Title: Cupriavidus necator H16_A3660 ABC-type transporter, periplasmic component

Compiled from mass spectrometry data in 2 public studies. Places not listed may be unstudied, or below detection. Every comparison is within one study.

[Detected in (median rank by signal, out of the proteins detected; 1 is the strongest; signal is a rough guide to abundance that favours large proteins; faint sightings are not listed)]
- cultured cells	no. 100 of 3100 (2 studies, 45 to 160)

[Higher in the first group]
- 5% CO2 vs 0.05% CO2, in Cupriavidus necator H16 strain 2071 autotrophic cultures: 2-fold (n=3)

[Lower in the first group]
- dilution rate 0.25 per h vs 0.05 per h, both formate-limited, in Cupriavidus necator H16 cells from substrate-limited chemostats: 2.5-fold (n=4)